MCAM (Uncharacterized protein) in Canis lupus [A0A5F4CXJ4]

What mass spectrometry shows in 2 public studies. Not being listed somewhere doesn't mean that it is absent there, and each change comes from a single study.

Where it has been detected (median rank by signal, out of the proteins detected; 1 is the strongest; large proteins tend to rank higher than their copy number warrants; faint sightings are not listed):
cerebrospinal fluid: no. 490 of 1000 (1 study)
endothelial colony-forming cells: no. 4200 of 7200 (1 study)

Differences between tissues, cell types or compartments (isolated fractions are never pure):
pooled cerebrospinal fluid from dogs | SEC fraction 3 vs SEC fraction 5 | 4.6-fold lower (n=3)